# UDP-glucuronosyltransferase 1A5 (Ugt1a5), Rattus norvegicus

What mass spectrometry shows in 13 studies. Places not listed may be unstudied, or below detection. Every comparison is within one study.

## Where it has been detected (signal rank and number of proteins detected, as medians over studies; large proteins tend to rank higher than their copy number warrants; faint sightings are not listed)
  primary hepatocytes: rank 540 of 2200 (1 study)
  liver: rank 820 of 3300 (11 studies, middle half 630 to 1400)

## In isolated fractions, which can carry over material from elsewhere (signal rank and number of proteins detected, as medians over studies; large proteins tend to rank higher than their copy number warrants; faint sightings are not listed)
  liver, microsomes: rank 130 of 5400 (1 study)

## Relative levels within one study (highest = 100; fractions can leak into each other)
  liver 100

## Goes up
  liver of adult male Sprague-Dawley rats fed a standard diet | low-dose disulfiram vs control diet | 1.7x (n=8)

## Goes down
  liver of adult female Wistar rats | pregnancy (day 18 of gestation) vs non-pregnant | 1.5x (n=7)
  liver of rats | ZSF1 obese HFpEF vs WKY control | 1.6x (n=5)

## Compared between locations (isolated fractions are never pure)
  Rattus norvegicus | brain vs liver | quantified only in liver (n=3)
  Rattus norvegicus | kidney vs liver | quantified only in liver (n=3)
  Rattus norvegicus | liver vs brain | quantified only in liver (n=8, technical repeats)
  Rattus norvegicus | testis vs liver | quantified only in liver (n=3)